Saccharomyces cerevisiae EOS1 (N-glycosylation protein EOS1)

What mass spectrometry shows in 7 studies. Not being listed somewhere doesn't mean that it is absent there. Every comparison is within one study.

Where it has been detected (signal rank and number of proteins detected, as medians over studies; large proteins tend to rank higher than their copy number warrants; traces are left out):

- cultured cells; rank 2200 of 3700 (4 studies, 1800 to 2600)

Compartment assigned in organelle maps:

- endoplasmic reticulum; yeast cells

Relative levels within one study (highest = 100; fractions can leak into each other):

- fractions of cultured cells: ER membranes, Rtn1 immunoisolation 100, carbonate-washed membranes 17, crude membranes 8, whole 5

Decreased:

- chromatin fraction of alpha-factor G1-arrested Saccharomyces cerevisiae cells | Zeocin vs untreated, in wild-type cells | 1.5× (n=3)

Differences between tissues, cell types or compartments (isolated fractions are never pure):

- Saccharomyces cerevisiae cells expressing Elo3 bait grown in SCD complete medium | Elo3-isolated ER membranes vs whole cell lysate | 12× higher (n=3)
- Saccharomyces cerevisiae cells expressing Rtn1 bait grown in SCD complete medium | Rtn1-isolated ER membranes vs whole cell lysate | 14× higher (n=3)